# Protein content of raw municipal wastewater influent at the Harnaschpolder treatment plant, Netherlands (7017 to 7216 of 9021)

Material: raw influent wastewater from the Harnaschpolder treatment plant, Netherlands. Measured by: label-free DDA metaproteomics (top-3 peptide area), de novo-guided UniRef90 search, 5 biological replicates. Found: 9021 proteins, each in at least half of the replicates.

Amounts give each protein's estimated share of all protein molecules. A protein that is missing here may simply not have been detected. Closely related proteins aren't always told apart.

| Id | Name | Matched species | Amount (ppm) | Seen in |
| --- | --- | --- | --- | --- |
| A0A8C2RYK8 | Keratin type II cytoskeletal 7 | Capra hircus | 5.6 | 5/5 |
| UniRef90_UPI0025959AFF | peptide ABC transporter substrate-binding protein |  | 5.6 | 5/5 |
| PIGR | Polymeric immunoglobulin receptor | Capra hircus | 5.6 | 5/5 |
| NHF51_07220 | Porin | Aeromonas encheleia | 5.6 | 4/5 |
| A0A1C6D1R2 | Electron transfer flavoprotein small subunit |  | 5.5 | 4/5 |
| UniRef90_UPI000C858211 | NADP-specific glutamate dehydrogenase |  | 5.5 | 5/5 |
| rplP | Large ribosomal subunit protein uL16 | Aeromonas hydrophila | 5.5 | 5/5 |
| sucC | Succinate--CoA ligase | Zoogloea oleivorans | 5.5 | 5/5 |
| HRNR | Hornerin | Homo sapiens | 5.5 | 5/5 |
| mmgC_3 | Acyl-CoA dehydrogenase | Acinetobacter baumannii | 5.5 | 5/5 |
| A0A8B4NB40 | Acyl-CoA dehydrogenase |  | 5.5 | 5/5 |
| F7D73_10990 | RagB/SusD family nutrient uptake outer membrane protein | Segatella copri | 5.5 | 5/5 |
| R6LGK8 | TonB-dependent receptor plug domain protein |  | 5.5 | 5/5 |
| A0A0K9G9Y3 | Flagellin |  | 5.5 | 5/5 |
| UniRef90_UPI0021B4F5A4 | major outer membrane protein |  | 5.5 | 5/5 |
| UniRef90_UPI001C48290B | NADP-dependent isocitrate dehydrogenase |  | 5.5 | 4/5 |
| UniRef90_UPI00265D55E8 | NADP-dependent malic enzyme |  | 5.5 | 5/5 |
| UniRef90_UPI0023F48521 | GTP-binding protein |  | 5.5 | 5/5 |
| eno | Enolase | Aureibaculum algae | 5.5 | 5/5 |
| UniRef90_UPI002A358DEF | Rne/Rng family ribonuclease |  | 5.5 | 5/5 |
| IGK@ | IGK@ protein | Homo sapiens | 5.5 | 5/5 |
| gdhA | Glutamate dehydrogenase | Phocaeicola vulgatus | 5.5 | 4/5 |
| pepV | Dipeptidase PepV | Trichococcus flocculiformis | 5.5 | 5/5 |
| U2SQW2 | Enolase |  | 5.5 | 3/5 |
| Gilli_1230 | Pyruvate dehydrogenase E1 component subunit beta | Gillisia limnaea | 5.5 | 5/5 |
| A0A958YI24 | Pyruvate dehydrogenase E1 component subunit beta |  | 5.5 | 5/5 |
| BZARG_1368 | Pyruvate dehydrogenase E1 component subunit beta | Bizionia argentinensis | 5.5 | 5/5 |
| FK178_09510 | Pyruvate dehydrogenase E1 component subunit beta | Antarcticibacterium arcticum | 5.5 | 5/5 |
| A0A2E6VD98 | Pyruvate dehydrogenase E1 component subunit beta |  | 5.5 | 5/5 |
| A0A923YWL0 | Alpha-ketoacid dehydrogenase subunit beta |  | 5.5 | 5/5 |
| pdhB | Pyruvate dehydrogenase E1 component subunit beta | Flavobacterium succinicans | 5.5 | 5/5 |
| A0A119A8L6 | Pyruvate dehydrogenase E1 component subunit beta |  | 5.5 | 5/5 |
| NMS_0498 | Pyruvate dehydrogenase E1 component subunit beta | Nonlabens marinus | 5.5 | 5/5 |
| R5Q1H3 | Large ribosomal subunit protein bL25 |  | 5.5 | 4/5 |
| A0A0Q9ZQ65 | Aromatic hydrocarbon degradation protein |  | 5.5 | 5/5 |
| DW654_05930 | Flagellin | Roseburia inulinivorans | 5.5 | 5/5 |
| FDK22_07350 | Redoxin domain-containing protein | Arcobacter arenosus | 5.5 | 4/5 |
| A0A3C1GSY0 | Uncharacterized protein |  | 5.5 | 5/5 |
| A0A1H9C5I8 | Large ribosomal subunit protein bL12 |  | 5.5 | 5/5 |
| ilvD | Dihydroxy-acid dehydratase | Azotobacter vinelandii | 5.4 | 5/5 |
| UniRef90_UPI0020C671E7 | dihydrolipoyl dehydrogenase |  | 5.4 | 5/5 |
| A0A1K2FUM6 | Chaperonin GroEL |  | 5.4 | 5/5 |
| UniRef90_UPI0023E855C0 | POTE ankyrin domain family member B-like |  | 5.4 | 4/5 |
| SAMN05421749_10758 | Acyl-CoA dehydrogenase | Acinetobacter marinus | 5.4 | 5/5 |
| SAMN04489757_102182 | Carbohydrate ABC transporter substrate-binding protein CUT1 family | Anaerocolumna aminovalerica | 5.4 | 5/5 |
| mop | Aldehyde dehydrogenase (FAD-independent) | Blautia obeum | 5.4 | 5/5 |
| UniRef90_UPI002E783342 | glycogen/starch/alpha-glucan family phosphorylase |  | 5.4 | 5/5 |
| A0A542AGU0 | Flagellin |  | 5.4 | 5/5 |
| UniRef90_UPI000D3D029B | DEAD/DEAH box helicase |  | 5.4 | 5/5 |
| rplS | Large ribosomal subunit protein bL19 | Simplicispira suum | 5.4 | 5/5 |
| A0A943URB9 | Aminopeptidase |  | 5.4 | 5/5 |
| EHV23_02195 | Electron transfer flavoprotein subunit beta | Lautropia dentalis | 5.4 | 5/5 |
| DW192_06900 | SusF/SusE family outer membrane protein | Segatella copri | 5.4 | 5/5 |
| A0A522SKR1 | Small ribosomal subunit protein bS1 |  | 5.4 | 5/5 |
| purC | Phosphoribosylaminoimidazole-succinocarboxamide synthase | Acinetobacter baylyi | 5.4 | 5/5 |
| UniRef100_UPI0021B4F2C0 | major outer membrane protein |  | 5.4 | 5/5 |
| UniRef90_UPI0021B4F2C0 | major outer membrane protein |  | 5.4 | 5/5 |
| rpsD | Small ribosomal subunit protein uS4 | Pseudomonas fluorescens | 5.4 | 5/5 |
| fba | Fructose-1 6-bisphosphate aldolase class II | Alloprevotella tannerae | 5.4 | 5/5 |
| A0A950MAY4 | Isocitrate lyase |  | 5.4 | 5/5 |
| A0A0Q5ZFT6 | Alpha-glucan family phosphorylase |  | 5.4 | 5/5 |
| rplF | Large ribosomal subunit protein uL6 | Flavobacterium cucumis | 5.4 | 5/5 |
| A0A972DG52 | Elongation factor Tu |  | 5.4 | 5/5 |
| rho | Transcription termination factor Rho | Acinetobacter baylyi | 5.4 | 5/5 |
| H6A20_05440 | Phosphoribosylaminoimidazolecarboxamide formyltransferase | Mordavella massiliensis | 5.3 | 5/5 |
| A0A1G5V3Y6 | Formate--tetrahydrofolate ligase |  | 5.3 | 5/5 |
| UniRef90_UPI00293FBDCF | S-layer homology domain-containing protein |  | 5.3 | 5/5 |
| A0A9D5T7U9 | Elongation factor Tu |  | 5.3 | 5/5 |
| A7UYI0 | Cell surface protein |  | 5.3 | 5/5 |
| UniRef90_UPI00273731DE | ketol-acid reductoisomerase |  | 5.3 | 5/5 |
| R6S3A4 | Cobalt chelatase |  | 5.3 | 4/5 |
| CEW87_02395 | Nitrous-oxide reductase | Parazoarcus communis | 5.3 | 4/5 |
| atpA | ATP synthase subunit alpha | Paenibacillus beijingensis | 5.3 | 5/5 |
| UniRef90_UPI001BCDAF1B | OmpA family protein |  | 5.3 | 3/5 |
| UniRef90_UPI000836273D | 50S ribosomal protein L1 |  | 5.3 | 5/5 |
| A0A939VIJ6 | DUF4301 family protein |  | 5.3 | 3/5 |
| pgk | Phosphoglycerate kinase | Tannerella forsythia | 5.3 | 5/5 |
| HHL11_30935 | Branched-chain amino acid ABC transporter substrate-binding protein | Ramlibacter agri | 5.3 | 5/5 |
| UniRef90_UPI002E777446 | extracellular solute-binding protein |  | 5.3 | 5/5 |
| UniRef90_UPI00047AD04C | BMP family ABC transporter substrate-binding protein |  | 5.3 | 5/5 |
| rplW | Large ribosomal subunit protein uL23 | Trichococcus ilyis | 5.3 | 4/5 |
| F7D31_12920 | DUF5115 domain-containing protein | Segatella copri | 5.3 | 5/5 |
| UniRef90_UPI0027BB0385 | 50S ribosomal protein L7/L12 |  | 5.3 | 5/5 |
| CSX02_11360 | Flagellin | Agathobacter ruminis | 5.3 | 5/5 |
| HMPREF9332_01621 | Glyceraldehyde-3-phosphate dehydrogenase | Alloprevotella rava | 5.3 | 3/5 |
| D3Z33_04645 | BMC domain-containing protein | Senegalia massiliensis | 5.3 | 4/5 |
| UniRef90_UPI0008FC459D | thiol peroxidase |  | 5.3 | 3/5 |
| A0A7X9PE96 | Pyruvate:ferredoxin (Flavodoxin) oxidoreductase |  | 5.3 | 4/5 |
| A0A1Y3QL44 | Elongation factor Tu |  | 5.3 | 5/5 |
| A0A940TBJ6 | Sn-glycerol-3-phosphate ABC transporter ATP-binding protein UgpC |  | 5.3 | 5/5 |
| rplC | Large ribosomal subunit protein uL3 | Pseudomonas syringae | 5.2 | 5/5 |
| MYH7B | Myosin-7B | Homo sapiens | 5.2 | 5/5 |
| acsA | Acetyl-coenzyme A synthetase | Thauera terpenica | 5.2 | 5/5 |
| SAMN05421733_102177 | Adenylosuccinate lyase | Acinetobacter boissieri | 5.2 | 5/5 |
| EC844_10725 | Adenylosuccinate lyase | Acinetobacter calcoaceticus | 5.2 | 5/5 |
| UniRef90_UPI00232D5537 | adenylosuccinate lyase |  | 5.2 | 5/5 |
| UniRef90_UPI0026DC1DA6 | adenylosuccinate lyase |  | 5.2 | 5/5 |
| UniRef90_UPI002D1F07AA | adenylosuccinate lyase |  | 5.2 | 5/5 |
| UniRef90_UPI001F614064 | adenylosuccinate lyase |  | 5.2 | 5/5 |
| AO382_1646 | Adenylosuccinate lyase | Moraxella catarrhalis | 5.2 | 5/5 |
| UniRef90_UPI0022B9444B | adenylosuccinate lyase |  | 5.2 | 5/5 |
| A0A5C8CBT3 | Adenylosuccinate lyase |  | 5.2 | 5/5 |
| purB | Adenylosuccinate lyase | Moraxella caviae | 5.2 | 5/5 |
| UniRef90_UPI00036DE0DC | adenylosuccinate lyase |  | 5.2 | 5/5 |
| UniRef90_UPI000B7ED54E | adenylosuccinate lyase |  | 5.2 | 5/5 |
| purB | Adenylosuccinate lyase | Acinetobacter baylyi | 5.2 | 5/5 |
| BFG52_11890 | Adenylosuccinate lyase | Acinetobacter larvae | 5.2 | 5/5 |
| F945_01147 | Adenylosuccinate lyase | Acinetobacter rudis | 5.2 | 5/5 |
| SAMN05444584_0259 | Adenylosuccinate lyase | Acinetobacter apis | 5.2 | 5/5 |
| UniRef90_UPI001CF945CF | cell surface protein |  | 5.2 | 5/5 |
| A0A9E1MME1 | Formate--tetrahydrofolate ligase |  | 5.2 | 5/5 |
| A0A951YZH2 | Fumarate hydratase class I |  | 5.2 | 5/5 |
| A0A932WWX1 | Leucine--tRNA ligase |  | 5.2 | 5/5 |
| leuS | Leucine--tRNA ligase | Aliarcobacter cibarius | 5.2 | 5/5 |
| AMY2A | Alpha-amylase | Pan paniscus | 5.2 | 5/5 |
| A0A2M6V0X4 | Polyribonucleotide nucleotidyltransferase |  | 5.2 | 5/5 |
| A0A929YCI2 | Small ribosomal subunit protein uS3 |  | 5.2 | 5/5 |
| UniRef90_UPI00234DB444 | ferritin |  | 5.2 | 5/5 |
| A0A3D3MQ45 | Reactive intermediate/imine deaminase |  | 5.2 | 5/5 |
| UniRef90_UPI002616024B | outer membrane protein transport protein |  | 5.2 | 5/5 |
| R5HY03 | Phosphoenolpyruvate carboxykinase (ATP) |  | 5.2 | 5/5 |
| A0A6N0WZU8 | aconitate hydratase |  | 5.2 | 5/5 |
| A0A3D1D1A0 | RagB/SusD family nutrient uptake outer membrane protein |  | 5.2 | 5/5 |
| fusA | Elongation factor G | Escherichia coli | 5.2 | 5/5 |
| UniRef90_UPI001D05E0E7 | hypothetical protein |  | 5.2 | 5/5 |
| hisA | 1-(5-phosphoribosyl)-5-[(5-phosphoribosylamino)methylideneamino] imidazole-4-carboxamide isomerase | Acinetobacter apis | 5.2 | 5/5 |
| UniRef90_UPI00057C7CFE | 1-(5-phosphoribosyl)-5-[(5- phosphoribosylamino)methylideneamino]imidazole-4- carboxamide isomerase |  | 5.2 | 5/5 |
| A0A0A3WZC6 | 1-(5-phosphoribosyl)-5-[(5-phosphoribosylamino)methylideneamino] imidazole-4-carboxamide isomerase |  | 5.2 | 5/5 |
| UniRef90_UPI00294203CA | substrate-binding domain-containing protein |  | 5.1 | 4/5 |
| A0A1C6J329 | D-galactose/ D-glucose-binding protein |  | 5.1 | 4/5 |
| A0A0K9NAB7 | Galactose/glucose-binding lipoprotein |  | 5.1 | 4/5 |
| rpsD | Small ribosomal subunit protein uS4 | Fusicatenibacter saccharivorans | 5.1 | 5/5 |
| D3IFX8 | Pyruvate synthase |  | 5.1 | 5/5 |
| EHV23_12760 | Nitrous-oxide reductase | Lautropia dentalis | 5.1 | 5/5 |
| UniRef90_UPI00222F536F | DUF4988 domain-containing protein |  | 5.1 | 4/5 |
| UniRef90_UPI0025E2F109 | hypothetical protein |  | 5.1 | 5/5 |
| UniRef90_UPI0026E97A90 | hypothetical protein |  | 5.1 | 5/5 |
| UniRef90_UPI0026138098 | hypothetical protein |  | 5.1 | 5/5 |
| UniRef90_UPI0024816724 | isocitrate lyase |  | 5.1 | 3/5 |
| rpsB | Small ribosomal subunit protein uS2 | Faecalibacterium duncaniae | 5.1 | 5/5 |
| A0A928F2N3 | Elongation factor G |  | 5.1 | 4/5 |
| UniRef90_UPI0029643F16 | bifunctional aconitate hydratase 2/2-methylisocitrate dehydratase |  | 5.1 | 4/5 |
| A0A145WNX7 | enoyl-CoA hydratase |  | 5.1 | 4/5 |
| pckA | Phosphoenolpyruvate carboxykinase (ATP) | [Ruminococcus] torques | 5.1 | 4/5 |
| A0A3D5TL32 | Glyceraldehyde-3-phosphate dehydrogenase |  | 5.1 | 4/5 |
| A0A7S5EXQ2 | IGH c1998_heavy_IGHV3-7_IGHD3-16_IGHJ3 | Homo sapiens | 5.1 | 5/5 |
| HMPREF1535_01099 | SusC/RagA family TonB-linked outer membrane protein | Parabacteroides goldsteinii | 5.1 | 5/5 |
| A0A4P5U6E6 | Chaperone protein DnaK |  | 5.1 | 5/5 |
| UniRef90_UPI0024C51516 | hypothetical protein |  | 5.1 | 5/5 |
| UniRef90_UPI001F1595DA | sn-glycerol-3-phosphate ABC transporter ATP-binding protein UgpC |  | 5.1 | 5/5 |
| EV674_12158 | Phasin family protein | Simplicispira metamorpha | 5.1 | 5/5 |
| SAMN02745117_00533 | Aconitate hydratase B | Lampropedia hyalina | 5.1 | 5/5 |
| eno | Enolase | Shigella sonnei | 5.1 | 5/5 |
| UniRef90_UPI001F223FBF | OmpA family protein |  | 5.1 | 5/5 |
| fusA_1 | Elongation factor G | Anaerotruncus colihominis | 5.1 | 5/5 |
| fabG3 | 3-alpha-(Or 20-beta)-hydroxysteroid dehydrogenase | Comamonas aquatica | 5 | 5/5 |
| A0A4Q3KE29 | 3-hydroxyacyl-CoA dehydrogenase |  | 5 | 5/5 |
| UniRef90_UPI00195940BD | 3-hydroxyacyl-CoA dehydrogenase |  | 5 | 5/5 |
| Acav_2372 | 3-hydroxy-2-methylbutyryl-CoA dehydrogenase | Paracidovorax avenae | 5 | 5/5 |
| A0A0R0MFK2 | 3-hydroxy-2-methylbutyryl-CoA dehydrogenase |  | 5 | 5/5 |
| Veis_2552 | Short-chain dehydrogenase/reductase SDR | Verminephrobacter eiseniae | 5 | 5/5 |
| UniRef90_UPI0023DC99DB | 3-hydroxyacyl-CoA dehydrogenase |  | 5 | 5/5 |
| A0A1D2S7J7 | 3-hydroxy-2-methylbutyryl-CoA dehydrogenase |  | 5 | 5/5 |
| BLL52_3535 | Short chain dehydrogenase family protein | Rhodoferax antarcticus | 5 | 5/5 |
| UniRef90_UPI0028A5FC3F | 3-hydroxyacyl-CoA dehydrogenase |  | 5 | 5/5 |
| A0A1J5BTG0 | 3-hydroxyacyl-CoA dehydrogenase |  | 5 | 5/5 |
| Rta_24670 | Beta-keto-reductase | Ramlibacter tataouinensis | 5 | 5/5 |
| UniRef90_UPI001B322BF7 | 3-hydroxyacyl-CoA dehydrogenase |  | 5 | 5/5 |
| Alide2_3278 | 3-hydroxy-2-methylbutyryl-CoA dehydrogenase | Alicycliphilus denitrificans | 5 | 5/5 |
| atpD | ATP synthase subunit beta | Thauera chlorobenzoica | 5 | 5/5 |
| G1C95_2143 | ABC transporter substrate-binding protein | Bifidobacterium oedipodis | 5 | 4/5 |
| OsI_13390 | Dihydrolipoyl dehydrogenase | Oryza sativa | 5 | 5/5 |
| UniRef90_UPI0020C63D4B | flagellin |  | 5 | 5/5 |
| UniRef90_UPI00262490E1 | glycoside hydrolase family 9 protein |  | 5 | 5/5 |
| IAA55_07085 | NAD(P)-binding domain-containing protein | Candidatus Pullilachnospira gallistercoris | 5 | 5/5 |
| A0A9D5PU26 | Class II fructose-1 6-bisphosphate aldolase |  | 5 | 5/5 |
| UniRef90_UPI000E5D20ED | extracellular solute-binding protein |  | 5 | 5/5 |
| fbp | Fructose-1 6-bisphosphatase class 1 | Acinetobacter bohemicus | 5 | 5/5 |
| A0A5J6QBN9 | Alkyl hydroperoxide reductase C |  | 5 | 5/5 |
| A0A4Q0ZJ90 | succinate dehydrogenase |  | 5 | 4/5 |
| B0174_00970 | ADP-glyceromanno-heptose 6-epimerase | Arcobacter caeni | 5 | 5/5 |
| UniRef90_UPI001D032D49 | hypothetical protein |  | 5 | 5/5 |
| A0A9Q7R0M9 | Outer membrane protein OmpA |  | 5 | 4/5 |
| A0A423D1C3 | OmpA-like domain-containing protein |  | 5 | 4/5 |
| A0A924H442 | Phosphoenolpyruvate carboxykinase (ATP) |  | 5 | 5/5 |
| A0A7X6PRK5 | 60 kDa chaperonin |  | 5 | 5/5 |
| ANXA5 | Annexin A5 | Homo sapiens | 5 | 5/5 |
| UniRef100_UPI00196A08C4 | DNA-directed RNA polymerase subunit beta' |  | 5 | 5/5 |
| UniRef100_UPI001116CDD6 | DNA-directed RNA polymerase subunit beta' |  | 5 | 5/5 |
| F945_00203 | Porin | Acinetobacter rudis | 5 | 5/5 |
| F960_04169 | Porin domain-containing protein | Acinetobacter gerneri | 5 | 5/5 |
| EXU28_12065 | Putative porin | Acinetobacter wuhouensis | 5 | 5/5 |
| F964_04519 | Porin domain-containing protein | Acinetobacter guillouiae | 5 | 5/5 |
| UniRef90_UPI00280F3A3A | putative porin |  | 5 | 5/5 |
| A0A928PHH7 | DNA-directed RNA polymerase subunit beta |  | 5 | 4/5 |
| LOC106780193 | Beta-conglycinin beta chain-like isoform X1 | Vigna radiata | 4.9 | 5/5 |
| UniRef100_UPI0026EF3742 | porin OmpA |  | 4.9 | 5/5 |
| ddh | Meso-diaminopimelate D-dehydrogenase | Aliarcobacter cryaerophilus | 4.9 | 5/5 |
| UniRef100_UPI00112F45AD | diaminopimelate dehydrogenase |  | 4.9 | 5/5 |
| CJ671_07060 | Meso-diaminopimelate D-dehydrogenase | Aliarcobacter cryaerophilus | 4.9 | 5/5 |